# Proteins in the culture supernatant of uninfected human brain microvascular endothelial cells [1-337 of 1686]

Primary human brain microvascular endothelial cells, which form the blood-brain barrier, were starved in serum-free medium. The medium was then replaced with fresh serum-free medium for three hours and collected as conditioned medium. Cell debris was removed by centrifugation. These uninfected cultures serve as the baseline for a study of what these cells release when infected with meningitic Escherichia coli.

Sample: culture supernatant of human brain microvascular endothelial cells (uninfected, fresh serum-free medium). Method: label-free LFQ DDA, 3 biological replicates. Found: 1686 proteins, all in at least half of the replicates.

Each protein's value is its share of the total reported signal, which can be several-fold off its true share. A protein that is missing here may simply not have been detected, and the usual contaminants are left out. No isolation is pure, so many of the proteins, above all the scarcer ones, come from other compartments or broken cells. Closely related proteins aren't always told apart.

rank	gene_name	description	share (%)	detected_in	annotated_in
1	YWHAE	14-3-3 protein epsilon	2.4	3/3	nucleus and cytoplasm
2	ENO1	Alpha-enolase	2	3/3	cytoplasm and cell membrane
3	VIM	Vimentin	2	3/3	cytoplasm and cytoskeleton
4	PFN1	Profilin-1	1.8	3/3	cytoplasm and cytoskeleton
5	HSP90AB1	Heat shock protein HSP 90-beta	1.8	3/3	cytoplasm and melanosome
6	TPI1	Triosephosphate isomerase	1.7	3/3	cytoplasm
7	PKM	Pyruvate kinase PKM	1.7	3/3	cytoplasm and nucleus
8	HNRNPA2B1	Heterogeneous nuclear ribonucleoproteins A2/B1	1.5	3/3	nucleus and nucleoplasm
9	GAPDH	Glyceraldehyde-3-phosphate dehydrogenase	1.4	3/3	cytoplasm and cytosol
10	PPIA	Peptidyl-prolyl cis-trans isomerase A	1.4	3/3	cytoplasm and secreted
11	CFL1	Cofilin-1	1.3	3/3	nucleus and cytoplasm
12	YWHAZ	14-3-3 protein zeta/delta	1.3	3/3	cytoplasm and melanosome
13	TKT	Transketolase	1.1	3/3	
14	LDHB	L-lactate dehydrogenase B chain	1.1	3/3	cytoplasm and mitochondrion
15	PRDX1	Peroxiredoxin-1	1.1	3/3	cytoplasm and melanosome
16	ACTN4	Alpha-actinin-4	1.1	3/3	nucleus and cytoplasm
17	PGK1	Phosphoglycerate kinase 1	0.98	3/3	cytoplasm and cytosol
18	IGFBP7	Insulin-like growth factor-binding protein 7	0.96	3/3	secreted
19	LDHA	L-lactate dehydrogenase A chain	0.89	3/3	cytoplasm
20	HSPA5	Endoplasmic reticulum chaperone BiP	0.85	3/3	endoplasmic reticulum and melanosome
21	LMNA	Prelamin-A/C	0.8	3/3	nucleus and nucleoplasm
22	UBA1	Ubiquitin-like modifier-activating enzyme 1	0.74	3/3	cytoplasm and mitochondrion
23	HSP90AA1	Heat shock protein HSP 90-alpha	0.74	3/3	nucleus and cytoplasm
24	STMN1	Stathmin	0.72	3/3	cytoplasm and cytoskeleton
25	AHNAK	Neuroblast differentiation-associated protein AHNAK	0.66	3/3	nucleus
26	CALM3/CALM2/CALM1	Calmodulin-3	0.65	3/3	cytoplasm and cytoskeleton
27	ALDOA	Fructose-bisphosphate aldolase A	0.64	3/3	cytoplasm and myofibril
28	FLNA	Filamin-A	0.64	3/3	cytoplasm and cell cortex
29	EEF2	Elongation factor 2	0.64	3/3	cytoplasm and nucleus
30	HSPA1B/HSPA1A	Heat shock 70 kDa protein 1B	0.61	3/3	cytoplasm and cytoskeleton
31	S100A6	Protein S100-A6	0.6	3/3	nucleus and cytoplasm
32	STIP1	Stress-induced-phosphoprotein 1	0.59	3/3	cytoplasm and nucleus
33	MYH9	Myosin-9	0.57	3/3	cytoplasm and cytoskeleton
34	VCL	Vinculin	0.54	3/3	cell membrane and cell junction
35	MSN	Moesin	0.53	3/3	cell membrane and cytoplasm
36	GDI2	Rab GDP dissociation inhibitor beta	0.53	3/3	cytoplasm and membrane
37	YWHAB	14-3-3 protein beta/alpha	0.53	3/3	cytoplasm and melanosome
38	LGALS1	Galectin-1	0.5	3/3	secreted and extracellular space
39	VCP	Transitional endoplasmic reticulum ATPase	0.49	3/3	cytoplasm and cytosol
40	PDIA3	Protein disulfide-isomerase A3	0.48	3/3	endoplasmic reticulum and melanosome
41	TAGLN2	Transgelin-2	0.47	3/3	
42	P4HB	Protein disulfide-isomerase	0.47	3/3	endoplasmic reticulum and melanosome
43	PDIA4	Protein disulfide-isomerase A4	0.47	3/3	endoplasmic reticulum and melanosome
44	AHCY	Adenosylhomocysteinase	0.43	3/3	cytoplasm and melanosome
45	HSPD1	60 kDa heat shock protein, mitochondrial	0.43	3/3	mitochondrion
46	PPIB	Peptidyl-prolyl cis-trans isomerase B	0.42	3/3	virion and endoplasmic reticulum
47	EIF5A/EIF5AL1	Eukaryotic translation initiation factor 5A-1	0.42	3/3	cytoplasm and nucleus
48	PGAM1	Phosphoglycerate mutase 1	0.4	3/3	
49	CLIC1	Chloride intracellular channel protein 1	0.38	3/3	nucleus and cytoplasm
50	ACTN1	Alpha-actinin-1	0.37	3/3	cytoplasm and cytoskeleton
51	CLSTN1	Calsyntenin-1	0.37	3/3	postsynaptic cell membrane and endoplasmic reticulum
52	TIMP1	Metalloproteinase inhibitor 1	0.36	3/3	secreted
53	ACTA1/ACTC1/ACTG2/…	Actin, alpha skeletal muscle	0.35	3/3	cytoplasm and cytoskeleton
54	MDH2	Malate dehydrogenase, mitochondrial	0.35	3/3	mitochondrion
55	TLN1	Talin-1	0.35	3/3	cell projection and ruffle membrane
56	AKAP12	A-kinase anchor protein 12	0.35	3/3	cytoplasm and cell cortex
57	S100A11	Protein S100-A11	0.35	3/3	cytoplasm and nucleus
58	YWHAG	14-3-3 protein gamma	0.35	3/3	cytoplasm and cytosol
59	NUCB1	Nucleobindin-1	0.34	3/3	Golgi and cytoplasm
60	CAP1	Adenylyl cyclase-associated protein 1	0.34	3/3	cell membrane
61	EIF4A1	Eukaryotic initiation factor 4A-I	0.33	3/3	cytoplasm and perinuclear region
62	SFN	14-3-3 protein sigma	0.32	3/3	cytoplasm and nucleus
63	HSPA4	Heat shock 70 kDa protein 4	0.32	3/3	cytoplasm
64	HNRNPA1	Heterogeneous nuclear ribonucleoprotein A1	0.32	3/3	nucleus and cytoplasm
65	KRT18	Keratin, type I cytoskeletal 18	0.32	3/3	nucleus and cytoplasm
66	CALR	Calreticulin	0.32	3/3	endoplasmic reticulum and cytoplasm
67	CCT8	T-complex protein 1 subunit theta	0.32	3/3	cytoplasm and cytoskeleton
68	PARK7	Parkinson disease protein 7	0.31	3/3	cell membrane and cytoplasm
69	ANXA2/ANXA2P2	Annexin A2	0.3	3/3	secreted and extracellular space
70	EZR	Ezrin	0.3	3/3	apical cell membrane and cell projection
71	CLU	Clusterin	0.3	3/3	secreted and cytoplasm
72	SPTAN1	Spectrin alpha chain, non-erythrocytic 1	0.3	3/3	cytoplasm and cytoskeleton
73	TXN	Thioredoxin	0.3	3/3	nucleus and cytoplasm
74	HSP90B1	Endoplasmin	0.29	3/3	endoplasmic reticulum and sarcoplasmic reticulum lumen
75	FLNB	Filamin-B	0.29	3/3	cytoplasm and cell cortex
76	FSCN1	Fascin	0.28	3/3	cytoplasm and cytosol
77	IQGAP1	Ras GTPase-activating-like protein IQGAP1	0.28	3/3	cell membrane and nucleus
78	SOD1	Superoxide dismutase [Cu-Zn]	0.27	3/3	cytoplasm and nucleus
79	CLTC	Clathrin heavy chain 1	0.27	3/3	cytoplasmic vesicle membrane and membrane
80	HSPE1	10 kDa heat shock protein, mitochondrial	0.27	3/3	mitochondrion
81	PRDX6	Peroxiredoxin-6	0.26	3/3	cytoplasm and lysosome
82	PCNA	Proliferating cell nuclear antigen	0.26	3/3	nucleus
83	EEF1G	Elongation factor 1-gamma	0.26	3/3	
84	CCT2	T-complex protein 1 subunit beta	0.25	3/3	cytoplasm
85	PLEC	Plectin	0.25	3/3	cytoplasm and cytoskeleton
86	COTL1	Coactosin-like protein	0.24	3/3	cytoplasm and cytoskeleton
87	TUBB	Tubulin beta chain	0.24	3/3	cytoplasm and cytoskeleton
88	ACLY	ATP-citrate synthase	0.24	3/3	cytoplasm and cytosol
89	FASN	Fatty acid synthase	0.24	3/3	cytoplasm and melanosome
90	PEBP1	Phosphatidylethanolamine-binding protein 1	0.23	3/3	cytoplasm
91	RPS7	Small ribosomal subunit protein eS7	0.23	3/3	cytoplasm and cytoskeleton
92	HNRNPC	Heterogeneous nuclear ribonucleoproteins C1/C2	0.23	3/3	nucleus
93	MDH1	Malate dehydrogenase, cytoplasmic	0.22	3/3	cytoplasm and cytosol
94	RPSA	Small ribosomal subunit protein uS2	0.22	3/3	cell membrane and cytoplasm
95	KRT8	Keratin, type II cytoskeletal 8	0.22	3/3	cytoplasm and nucleus
96	ARHGDIA	Rho GDP-dissociation inhibitor 1	0.22	3/3	cytoplasm
97	YWHAQ	14-3-3 protein theta	0.21	3/3	cytoplasm
98	RAN	GTP-binding nuclear protein Ran	0.21	3/3	nucleus and cytoplasm
99	CCT5	T-complex protein 1 subunit epsilon	0.21	3/3	cytoplasm and cytoskeleton
100	CCT6A	T-complex protein 1 subunit zeta	0.21	3/3	cytoplasm
101	TARS1	Threonine--tRNA ligase 1, cytoplasmic	0.21	3/3	cytoplasm
102	PSAP	Prosaposin	0.21	3/3	lysosome and secreted
103	GANAB	Neutral alpha-glucosidase AB	0.2	3/3	endoplasmic reticulum and Golgi
104	APP	Amyloid-beta precursor protein	0.2	3/3	cell membrane and membrane
105	CALU	Calumenin	0.19	3/3	endoplasmic reticulum and Golgi
106	CCT3	T-complex protein 1 subunit gamma	0.19	3/3	cytoplasm
107	PGD	6-phosphogluconate dehydrogenase, decarboxylating	0.19	3/3	cytoplasm
108	EEF1B2	Elongation factor 1-beta	0.19	3/3	
109	RPS27A	Ubiquitin-ribosomal protein eS31 fusion protein	0.19	3/3	cytoplasm and nucleus
110	DDX39B	Spliceosome RNA helicase DDX39B	0.19	3/3	nucleus and cytoplasm
111	NPM1	Nucleophosmin	0.19	3/3	nucleus and nucleolus
112	SERPINE1	Plasminogen activator inhibitor 1	0.19	3/3	secreted
113	AARS1	Alanine--tRNA ligase, cytoplasmic	0.18	3/3	cytoplasm and nucleus
114	TCP1	T-complex protein 1 subunit alpha	0.18	3/3	cytoplasm and cytosol
115	FKBP4	Peptidyl-prolyl cis-trans isomerase FKBP4	0.18	3/3	cytoplasm and cytosol
116	SSB	Lupus La protein	0.18	3/3	nucleus
117	CD44	CD44 antigen	0.18	3/3	cell membrane and cell projection
118	GSTP1	Glutathione S-transferase P	0.18	3/3	cytoplasm and mitochondrion
119	PA2G4	Proliferation-associated protein 2G4	0.18	3/3	cytoplasm and nucleus
120	B7Z2X4	Gelsolin	0.18	3/3	
121	XRCC6	X-ray repair cross-complementing protein 6	0.18	3/3	nucleus and chromosome
122	HNRNPD	Heterogeneous nuclear ribonucleoprotein D0	0.17	3/3	nucleus and cytoplasm
123	PTMA	Prothymosin alpha	0.17	3/3	nucleus
124	TALDO1	Transaldolase	0.16	3/3	nucleus and cytoplasm
125	SPTBN1	Spectrin beta chain, non-erythrocytic 1	0.16	3/3	cytoplasm and cytoskeleton
126	YWHAH	14-3-3 protein eta	0.16	3/3	
127	PYGL	Glycogen phosphorylase, liver form	0.16	3/3	cytoplasm and cytosol
128	YBX1	Y-box-binding protein 1	0.16	3/3	cytoplasm and nucleus
129	CSE1L	Exportin-2	0.16	3/3	cytoplasm and nucleus
130	KPNB1	Importin subunit beta-1	0.16	3/3	cytoplasm and nucleus
131	HMGN2	Non-histone chromosomal protein HMG-17	0.16	3/3	nucleus and cytoplasm
132	MYL6	Myosin light polypeptide 6	0.16	3/3	
133	XRCC5	X-ray repair cross-complementing protein 5	0.16	3/3	nucleus and nucleolus
134	RANBP1	Ran-specific GTPase-activating protein	0.16	3/3	
135	DUT	Deoxyuridine 5'-triphosphate nucleotidohydrolase, mitochondrial	0.16	3/3	nucleus and mitochondrion
136	QSOX1	Sulfhydryl oxidase 1	0.15	3/3	Golgi and secreted
137	NUDC	Nuclear migration protein nudC	0.15	3/3	cytoplasm and cytoskeleton
138	HSPH1	Heat shock protein 105 kDa	0.15	3/3	cytoplasm
139	PPP2R1A	Serine/threonine-protein phosphatase 2A 65 kDa regulatory subunit A alpha isoform	0.15	3/3	cytoplasm and nucleus
140	SFPQ	Splicing factor, proline- and glutamine-rich	0.15	3/3	nucleus and cytoplasm
141	PSMA1	Proteasome subunit alpha type-1	0.15	3/3	cytoplasm and nucleus
142	HSPB1	Heat shock protein beta-1	0.15	3/3	cytoplasm and nucleus
143	HDGF	Hepatoma-derived growth factor	0.15	3/3	nucleus and cytoplasm
144	SRCAP	Helicase SRCAP	0.14	3/3	nucleus
145	PREP	Prolyl endopeptidase	0.14	3/3	cytoplasm
146	ST13/ST13P5	Hsc70-interacting protein	0.14	3/3	cytoplasm
147	RBBP4	Histone-binding protein RBBP4	0.14	3/3	nucleus and chromosome
148	TRIM28	Transcription intermediary factor 1-beta	0.14	3/3	nucleus
149	DSTN	Destrin	0.14	3/3	
150	NASP	Nuclear autoantigenic sperm protein	0.14	3/3	cytoplasm and nucleus
151	FABP5	Fatty acid-binding protein 5	0.14	3/3	cytoplasm and nucleus
152	HSPA9	Stress-70 protein, mitochondrial	0.14	3/3	mitochondrion and nucleus
153	PDIA6	Protein disulfide-isomerase A6	0.14	3/3	endoplasmic reticulum and cell membrane
154	RACK1	Small ribosomal subunit protein RACK1	0.14	3/3	cell membrane and cytoplasm
155	GLO1	Lactoylglutathione lyase	0.14	3/3	
156	CACYBP	Calcyclin-binding protein	0.14	3/3	nucleus and cytoplasm
157	CCT4	T-complex protein 1 subunit delta	0.14	3/3	cytoplasm and melanosome
158	C1QBP	Complement component 1 Q subcomponent-binding protein, mitochondrial	0.14	3/3	mitochondrion and nucleus
159	CCT7	T-complex protein 1 subunit eta	0.13	3/3	cytoplasm
160	RPLP2	Large ribosomal subunit protein P2	0.13	3/3	
161	IDH1	Isocitrate dehydrogenase [NADP] cytoplasmic	0.13	3/3	cytoplasm and cytosol
162	SND1	Staphylococcal nuclease domain-containing protein 1	0.13	3/3	cytoplasm and nucleus
163	CST3	Cystatin-C	0.13	3/3	secreted
164	PPA1	Inorganic pyrophosphatase	0.12	3/3	cytoplasm
165	MAP4	Microtubule-associated protein 4	0.12	3/3	cytoplasm and cytoskeleton
166	HNRNPH1	Heterogeneous nuclear ribonucleoprotein H	0.12	3/3	nucleus and nucleoplasm
167	RABEP1	Rab GTPase-binding effector protein 1	0.12	2/3	cytoplasm and early endosome
168	PRMT1	Protein arginine N-methyltransferase 1	0.12	3/3	nucleus and nucleoplasm
169	DKK3	Dickkopf-related protein 3	0.12	3/3	secreted
170	GARS1	Glycine--tRNA ligase	0.12	3/3	cytoplasm and cell projection
171	TBCA	Tubulin-specific chaperone A	0.12	3/3	cytoplasm and cytoskeleton
172	SET	SET nuclear proto-oncogene	0.12	3/3	
173	DYNC1H1	Cytoplasmic dynein 1 heavy chain 1	0.12	3/3	cytoplasm and cytoskeleton
174	PLIN3	Perilipin-3	0.12	3/3	lipid droplet and endosome membrane
175	DDB1	DNA damage-binding protein 1	0.12	3/3	cytoplasm and nucleus
176	LASP1	LIM and SH3 domain protein 1	0.11	3/3	cytoplasm and cell cortex
177	PFKP	ATP-dependent 6-phosphofructokinase, platelet type	0.11	3/3	cytoplasm
178	MAPRE1	Microtubule-associated protein RP/EB family member 1	0.11	3/3	cytoplasm and cytoskeleton
179	SYNCRIP	Heterogeneous nuclear ribonucleoprotein Q	0.11	3/3	cytoplasm and microsome
180	CTTN	Src substrate cortactin	0.11	3/3	cytoplasm and cytoskeleton
181	AKR1B1	Aldo-keto reductase family 1 member B1	0.11	3/3	cytoplasm
182	PDCD5	Programmed cell death protein 5	0.11	3/3	
183	NARS1	Asparagine--tRNA ligase, cytoplasmic	0.11	3/3	cytoplasm
184	GSTO1	Glutathione S-transferase omega-1	0.11	3/3	cytoplasm and cytosol
185	STRAP	Serine-threonine kinase receptor-associated protein	0.11	3/3	cytoplasm and nucleus
186	MYL12A/MYL12B	Myosin regulatory light chain 12A	0.11	3/3	
187	PSMA6	Proteasome subunit alpha type-6	0.11	3/3	cytoplasm and nucleus
188	PRKCSH	Glucosidase 2 subunit beta	0.11	3/3	endoplasmic reticulum
189	GSS	Glutathione synthetase	0.11	3/3	
190	KARS1	Lysine--tRNA ligase	0.11	3/3	cytoplasm and cytosol
191	RNH1	Ribonuclease inhibitor	0.11	3/3	cytoplasm and nucleus
192	PABPC1	Polyadenylate-binding protein 1	0.11	3/3	cytoplasm and stress granule
193	DBI	Acyl-CoA-binding protein	0.11	3/3	endoplasmic reticulum and Golgi
194	TPT1	Translationally-controlled tumor protein	0.1	3/3	cytoplasm
195	CRYZ	Quinone oxidoreductase	0.1	3/3	cytoplasm
196	HMGB1/HMGB1P1	High mobility group protein B1	0.1	3/3	nucleus and chromosome
197	TPM4	Tropomyosin alpha-4 chain	0.1	3/3	cytoplasm and cytoskeleton
198	LMNB1	Lamin-B1	0.1	3/3	nucleus
199	G6PD	Glucose-6-phosphate 1-dehydrogenase	0.1	3/3	cytoplasm and cytosol
200	PSMA7	Proteasome subunit alpha type-7	0.1	3/3	cytoplasm and nucleus
201	PDCD6IP	Programmed cell death 6-interacting protein	0.1	3/3	cytoplasm and cytosol
202	ATIC	Bifunctional purine biosynthesis protein ATIC	0.1	3/3	cytoplasm and cytosol
203	AGRN	Agrin	0.1	3/3	secreted and extracellular space
204	CNBP	CCHC-type zinc finger nucleic acid binding protein	0.099	3/3	nucleus and cytoplasm
205	HPRT1	Hypoxanthine-guanine phosphoribosyltransferase	0.099	3/3	cytoplasm
206	EIF6	Eukaryotic translation initiation factor 6	0.099	3/3	cytoplasm and nucleus
207	CAPZB	F-actin-capping protein subunit beta	0.099	3/3	cytoplasm and cytoskeleton
208	PFAS	Phosphoribosylformylglycinamidine synthase	0.099	3/3	cytoplasm
209	UBE2N	Ubiquitin-conjugating enzyme E2 N	0.098	3/3	nucleus and cytoplasm
210	NPEPPS	Puromycin-sensitive aminopeptidase	0.098	3/3	cytoplasm and cytosol
211	RPS12	Small ribosomal subunit protein eS12	0.098	3/3	cytoplasm and nucleus
212	NUDT5	ADP-sugar pyrophosphatase	0.098	3/3	nucleus
213	PRDX5	Peroxiredoxin-5, mitochondrial	0.098	3/3	mitochondrion and cytoplasm
214	S100A13	Protein S100-A13	0.097	3/3	cytoplasm and secreted
215	TBCB	Tubulin-folding cofactor B	0.097	3/3	cytoplasm and cytoskeleton
216	XPO1	Exportin-1	0.097	3/3	cytoplasm and nucleus
217	TMSB10	Thymosin beta-10	0.097	3/3	cytoplasm and cytoskeleton
218	UBE2L3/UBE2L5	Ubiquitin-conjugating enzyme E2 L3	0.097	3/3	nucleus and cytoplasm
219	IPO5	Importin-5	0.095	3/3	cytoplasm and nucleus
220	ACTR3	Actin-related protein 3	0.094	3/3	cytoplasm and cytoskeleton
221	ATP5F1B	ATP synthase F(1) complex subunit beta, mitochondrial	0.094	3/3	mitochondrion
222	NQO1	NAD(P)H dehydrogenase [quinone] 1	0.093	3/3	cytoplasm and cytosol
223	PLS3	Plastin-3	0.093	3/3	cytoplasm
224	HNRNPA3	Heterogeneous nuclear ribonucleoprotein A3	0.093	3/3	nucleus
225	RPL5	Large ribosomal subunit protein uL18	0.093	3/3	cytoplasm and nucleus
226	DSG2	Desmoglein-2	0.092	3/3	cell membrane and cell junction
227	CALD1	Caldesmon	0.092	3/3	cytoplasm and cytoskeleton
228	PLAU	Urokinase-type plasminogen activator	0.092	3/3	secreted
229	PSMA5	Proteasome subunit alpha type-5	0.091	3/3	cytoplasm and nucleus
230	CDH2	Cadherin-2	0.091	3/3	cell membrane and sarcolemma
231	RNPEP	Aminopeptidase B	0.091	3/3	secreted
232	NONO	Non-POU domain-containing octamer-binding protein	0.091	3/3	nucleus and nucleolus
233	HNRNPAB	Heterogeneous nuclear ribonucleoprotein A/B	0.089	3/3	nucleus and cytoplasm
234	PPP1CA	Serine/threonine-protein phosphatase PP1-alpha catalytic subunit	0.089	3/3	cytoplasm and nucleus
235	RPS10	Small ribosomal subunit protein eS10	0.088	3/3	cytoplasm and nucleus
236	PAICS	Bifunctional phosphoribosylaminoimidazole carboxylase/phosphoribosylaminoimidazole succinocarboxamide synthetase	0.088	3/3	
237	PSMA4	Proteasome subunit alpha type-4	0.086	3/3	cytoplasm and nucleus
238	HNRNPA0	Heterogeneous nuclear ribonucleoprotein A0	0.086	3/3	nucleus
239	APEX1	DNA repair nuclease/redox regulator APEX1	0.085	3/3	nucleus and nucleolus
240	WDR1	WD repeat-containing protein 1	0.084	3/3	cytoplasm and cytoskeleton
241	BASP1	Brain acid soluble protein 1	0.083	3/3	cell membrane and cell projection
242	KTN1	Kinectin	0.083	3/3	endoplasmic reticulum
243	RPS3	Small ribosomal subunit protein uS3	0.082	3/3	cytoplasm and nucleus
244	CAPZA1	F-actin-capping protein subunit alpha-1	0.082	3/3	cytoplasm and cytoskeleton
245	ARF1/ARF3	ADP-ribosylation factor 1	0.081	3/3	Golgi and synapse
246	RPL12	Large ribosomal subunit protein uL11	0.08	3/3	cytoplasm
247	PSMA3	Proteasome subunit alpha type-3	0.079	3/3	cytoplasm and nucleus
248	RCN1	Reticulocalbin-1	0.079	3/3	endoplasmic reticulum
249	PADI2	Protein-arginine deiminase type-2	0.079	3/3	cytoplasm
250	LTA4H	Leukotriene A-4 hydrolase	0.078	3/3	cytoplasm
251	RPLP0	Large ribosomal subunit protein uL10	0.077	3/3	nucleus and cytoplasm
252	TAF15	TATA-binding protein-associated factor 2N	0.077	3/3	nucleus and cytoplasm
253	PYGB	Glycogen phosphorylase, brain form	0.077	3/3	
254	TSN	Translin	0.077	3/3	cytoplasm and nucleus
255	ACTR2	Actin-related protein 2	0.077	3/3	cytoplasm and cytoskeleton
256	CAND1	Cullin-associated NEDD8-dissociated protein 1	0.077	3/3	cytoplasm and nucleus
257	EIF4H	Eukaryotic translation initiation factor 4H	0.076	3/3	cytoplasm and perinuclear region
258	NAP1L1	Nucleosome assembly protein 1 like 1	0.075	3/3	
259	TXNDC5	Thioredoxin domain-containing protein 5	0.075	3/3	endoplasmic reticulum
260	PSME1	Proteasome activator complex subunit 1	0.075	3/3	
261	FDPS	Farnesyl pyrophosphate synthase	0.074	3/3	cytoplasm
262	ARPC2	Actin-related protein 2/3 complex subunit 2	0.074	3/3	cytoplasm and cytoskeleton
263	MIF	Macrophage migration inhibitory factor	0.073	3/3	secreted and cytoplasm
264	GOT2	Aspartate aminotransferase, mitochondrial	0.073	3/3	mitochondrion and cell membrane
265	CDC37	Hsp90 co-chaperone Cdc37	0.073	3/3	cytoplasm
266	HARS1	Histidine--tRNA ligase, cytoplasmic	0.072	3/3	cytoplasm
267	UBE2V1	Ubiquitin-conjugating enzyme E2 variant 1	0.072	3/3	nucleus
268	RDX	Radixin	0.071	3/3	cell membrane and cytoplasm
269	PLOD3	Multifunctional procollagen lysine hydroxylase and glycosyltransferase LH3	0.071	3/3	rough endoplasmic reticulum and endoplasmic reticulum
270	TPD52L2	Tumor protein D54	0.07	3/3	
271	CS	Citrate synthase, mitochondrial	0.069	3/3	mitochondrion
272	GART	Trifunctional purine biosynthetic protein adenosine-3	0.069	3/3	
273	ALYREF	THO complex subunit 4	0.069	3/3	nucleus and cytoplasm
274	HNRNPM	Heterogeneous nuclear ribonucleoprotein M	0.069	3/3	nucleus and nucleolus
275	PSAT1	Phosphoserine aminotransferase	0.068	3/3	
276	FKBP3	Peptidyl-prolyl cis-trans isomerase FKBP3	0.068	3/3	nucleus
277	RUVBL1	RuvB-like 1	0.068	3/3	nucleus and nucleoplasm
278	EIF4B	Eukaryotic translation initiation factor 4B	0.067	3/3	
279	PSMA2	Proteasome subunit alpha type-2	0.067	3/3	cytoplasm and nucleus
280	RPS20	Small ribosomal subunit protein uS10	0.067	3/3	cytoplasm
281	TMSB4X	Thymosin beta-4	0.067	3/3	cytoplasm and cytoskeleton
282	ANXA1	Annexin A1	0.067	3/3	nucleus and cytoplasm
283	DAG1	Dystroglycan 1	0.067	3/3	secreted and extracellular space
284	PSME2	Proteasome activator complex subunit 2	0.067	3/3	
285	ADGRG6	Adhesion G-protein coupled receptor G6	0.066	3/3	cell membrane
286	EDF1	Endothelial differentiation-related factor 1	0.066	3/3	cytoplasm and nucleus
287	PSPH	Phosphoserine phosphatase	0.066	3/3	cytoplasm and cytosol
288	PEPD	Xaa-Pro dipeptidase	0.066	3/3	
289	CLTA	Clathrin light chain A	0.066	3/3	cytoplasmic vesicle membrane and membrane
290	VBP1	Prefoldin subunit 3	0.065	3/3	cytoplasm and nucleus
291	KHSRP	Far upstream element-binding protein 2	0.065	3/3	nucleus and cytoplasm
292	HMGB2	High mobility group protein B2	0.065	3/3	nucleus and chromosome
293	S100A16	Protein S100-A16	0.065	3/3	nucleus and nucleolus
294	OLA1	Obg-like ATPase 1	0.065	3/3	cytoplasm and nucleus
295	ARPC4	Actin-related protein 2/3 complex subunit 4	0.065	3/3	cytoplasm and cytoskeleton
296	RBMX	RNA-binding motif protein, X chromosome	0.065	3/3	nucleus
297	SCRN1	Secernin-1	0.065	3/3	cytoplasm
298	CSTB	Cystatin-B	0.065	3/3	cytoplasm and nucleus
299	MAT2A	S-adenosylmethionine synthase isoform type-2	0.064	3/3	
300	EEF1A2	Elongation factor 1-alpha 2	0.064	3/3	endoplasmic reticulum
301	ACAT2	Acetyl-CoA acetyltransferase, cytosolic	0.063	3/3	cytoplasm and cytosol
302	TXNRD1	Thioredoxin reductase 1, cytoplasmic	0.063	3/3	cytoplasm and nucleus
303	DBN1	Drebrin	0.063	3/3	cytoplasm and cell projection
304	CLIC4	Chloride intracellular channel protein 4	0.062	3/3	cytoplasm and cytoskeleton
305	NME1	Nucleoside diphosphate kinase A	0.062	3/3	cytoplasm and nucleus
306	NCL	Nucleolin	0.062	3/3	nucleus and nucleolus
307	DDX17	Probable ATP-dependent RNA helicase DDX17	0.062	3/3	nucleus and nucleolus
308	ANP32A	Acidic leucine-rich nuclear phosphoprotein 32 family member A	0.062	3/3	nucleus and cytoplasm
309	GDI1	Rab GDP dissociation inhibitor alpha	0.062	3/3	cytoplasm and Golgi
310	ALCAM	CD166 antigen	0.061	3/3	cell membrane and cell projection
311	CHORDC1	Cysteine and histidine-rich domain-containing protein 1	0.061	3/3	
312	HNRNPL	Heterogeneous nuclear ribonucleoprotein L	0.061	3/3	nucleus and nucleoplasm
313	MTHFD1	C-1-tetrahydrofolate synthase, cytoplasmic	0.061	3/3	cytoplasm
314	GBF1	Golgi-specific brefeldin A-resistance guanine nucleotide exchange factor 1	0.06	3/3	Golgi and endoplasmic reticulum
315	GLOD4	Glyoxalase domain-containing protein 4	0.06	3/3	mitochondrion
316	PNP	Purine nucleoside phosphorylase	0.06	3/3	cytoplasm
317	CAT	Catalase	0.059	3/3	peroxisome
318	CRIP1	Cysteine-rich protein 1	0.059	3/3	
319	MTPN	Myotrophin	0.058	3/3	cytoplasm and nucleus
320	NIBAN2	Protein Niban 2	0.057	3/3	cytoplasm and cytosol
321	PRDX3	Thioredoxin-dependent peroxide reductase, mitochondrial	0.057	3/3	mitochondrion and cytoplasm
322	PSMB1	Proteasome subunit beta type-1	0.057	3/3	cytoplasm and nucleus
323	CNDP2	Cytosolic non-specific dipeptidase	0.057	3/3	cytoplasm
324	CBX3	Chromobox protein homolog 3	0.056	3/3	nucleus
325	TFPI	Tissue factor pathway inhibitor	0.056	3/3	secreted and microsome membrane
326	CYRIB	CYFIP-related Rac1 interactor B	0.055	3/3	membrane and mitochondrion
327	VPS35	Vacuolar protein sorting-associated protein 35	0.055	3/3	cytoplasm and membrane
328	DDT/DDTL	D-dopachrome decarboxylase	0.055	3/3	cytoplasm
329	YARS1	Tyrosine--tRNA ligase, cytoplasmic	0.055	3/3	cytoplasm and nucleus
330	PAFAH1B1	Platelet-activating factor acetylhydrolase IB subunit beta	0.054	3/3	cytoplasm and cytoskeleton
331	FKBP1A	Peptidyl-prolyl cis-trans isomerase FKBP1A	0.054	3/3	cytoplasm and cytosol
332	JPT1	Jupiter microtubule associated homolog 1	0.054	3/3	nucleus and cytoplasm
333	PCBD1	Pterin-4-alpha-carbinolamine dehydratase	0.054	3/3	cytoplasm and nucleus
334	ILF2	Interleukin enhancer-binding factor 2	0.053	3/3	nucleus and nucleolus
335	NAP1L4	Nucleosome assembly protein 1-like 4	0.053	3/3	nucleus and cytoplasm
336	DNAJC8	DnaJ homolog subfamily C member 8	0.052	3/3	nucleus
337	THBS1	Thrombospondin-1	0.052	3/3	secreted and cell surface

Abundant cytosolic proteins dominate the list: glycolytic enzymes such as ENO1, GAPDH, PKM and TPI1, 14-3-3 proteins, chaperones and cytoskeletal proteins. Nuclear proteins such as LMNA and HNRNPA2B1 are also present, so much of this material probably comes from cell leakage or extracellular vesicles and not only from classical secretion. Secreted proteins such as IGFBP7, galectin-1 and PPIB are also among the more abundant, as is calsyntenin-1, a membrane protein whose ectodomain is shed into the medium. Values are each protein's share of the total measured intensity, not absolute amounts.